Title: Dmel\CG14411 FI17948p1 in Drosophila melanogaster

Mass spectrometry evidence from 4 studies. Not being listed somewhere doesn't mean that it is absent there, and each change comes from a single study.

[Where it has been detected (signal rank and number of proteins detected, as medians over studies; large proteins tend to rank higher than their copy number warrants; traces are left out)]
* prepupa [#1100 of 6900 (1 study)]
* testis [#3700 of 5700 (1 study)]

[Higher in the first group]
* P. entomophila infection (16 h) vs uninfected, in dissected guts of adult female Drosophila melanogaster: 1.8× (n=5)
* Fl(2)d knockdown vs lacZ control knockdown, in Drosophila S2R+ cells: 1.8× (n=4)
* Virilizer knockdown vs lacZ control knockdown, in Drosophila S2R+ cells: 1.7× (n=4)